UBE2D4 – ubiquitin conjugating enzyme E2 D4 (putative), Sus scrofa

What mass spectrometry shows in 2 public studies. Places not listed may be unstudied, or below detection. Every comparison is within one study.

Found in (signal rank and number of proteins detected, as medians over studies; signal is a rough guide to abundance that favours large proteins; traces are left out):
  longissimus dorsi muscle | #2000 of 5100 (1 study)
  cerebral cortex | #3000 of 4600 (1 study)

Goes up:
  6 months vs 0 months old, large-body Lijiang pigs [longissimus dorsi muscle of large-body Lijiang pigs]: 3.8x (n=3)
  6 months vs 0 months old, small-body Lijiang pigs [longissimus dorsi muscle of small-body Lijiang pigs]: 3.8x (n=3)